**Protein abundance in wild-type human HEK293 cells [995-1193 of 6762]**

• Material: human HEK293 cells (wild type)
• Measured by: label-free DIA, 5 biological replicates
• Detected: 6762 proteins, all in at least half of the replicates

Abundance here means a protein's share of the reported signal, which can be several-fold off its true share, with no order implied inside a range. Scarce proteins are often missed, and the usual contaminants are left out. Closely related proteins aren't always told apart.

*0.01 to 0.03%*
• ABCE1
• ACOT1
• ACSL3
• ACTR3
• AFG3L2
• AKR1A1
• ALCAM
• ALDH1A2
• AP2B1
• ARPC2
• BCCIP
• BLTP2
• BLVRB
• BPNT1
• CAPN2
• CAPZA2
• CARS2
• CBX1
• CCDC47
• CCDC86
• CCNK
• CD151
• CDK2
• CDV3
• CHORDC1
• CIAO1
• CISD2
• CLIC4
• CLNS1A
• CLPP
• COA6
• CPSF7
• CRKL
• CSTF1
• CSTF2
• CTTN
• CWC15
• CYB5B
• DDX27
• DHCR7
• DKC1
• DNAJA3
• DNAJB1
• DPYSL3
• DRG1
• DSP
• DTYMK
• ECI1
• EIF4G3
• ELOC
• EMC1
• EPB41L2
• ERP44
• ESYT1
• EXOSC2
• EXOSC6
• EXOSC7
• FIP1L1
• FKBP10
• FLNB
• GALK1
• GARS1
• GATAD2A
• GATAD2B
• GIGYF2
• GNG12
• GTPBP1
• HADHA
• HDHD5
• HEATR1
• HINT2
• HMGB3
• HSPA12A
• HSPA14
• HSPA4L
• IARS2
• IDH3G
• IMP3
• IPO4
• IPO7
• ISOC2
• ISYNA1
• JUP
• LEMD2
• LETM1
• LSM2
• LSM6
• LYPLA1
• MAD2L1
• MAP2K2
• MCTS1
• MDN1
• MED1
• MED17
• MKI67
• MRPL2
• MRPL21
• MRPS11
• MRPS18B
• MRPS2
• MTA2
• MTHFD1L
• NAA15
• NAXE
• NDUFA4
• NDUFA8
• NDUFAF3
• NDUFB4
• NDUFV1
• NEDD8
• NENF
• NHP2
• NIPSNAP2
• NKRF
• NUCKS1
• NUMA1
• NUP107
• NUP43
• NUP93
• PAFAH1B2
• PALS2
• PBK
• PDCD6IP
• PELP1
• PFDN1
• PFDN5
• PGRMC2
• PHIP
• PIN1
• PIN4
• PLEC
• PMPCA
• PODXL
• POLDIP2
• POLR2L
• POLR3E
• POR
• PPM1G
• PREP
• PRPSAP2
• PSMC6
• PSMD3
• PSMD6
• PSMD9
• PSME1
• PSPH
• RAB10
• RAB14
• RAB21
• RAB2A
• RAB8A
• RAD50
• RAE1
• RBM6
• RFC2
• RNPEP
• RPA3
• RRP1
• SCAMP3
• SEC22B
• SEC23IP
• SEC24A
• SERPINB6
• SLC3A2
• SMC2
• SRPK1
• SSR3
• SSR4
• STX7
• SUCLA2
• TBL3
• TBPL1
• THOC3
• TIMM23
• TIMM44
• TIMM8B
• TMCO1
• TMED10
• TMED9
• TMEM205
• TOMM5
• TRMT112
• TSR1
• UBTF
• UFC1
• URB1
• USO1
• USP11
• USP39
• USP7
• VAPB
• WDR12
• WDR36
• WDR83
• XPO5
• YARS2
• ZC3H14
• ZMPSTE24
• ZRANB2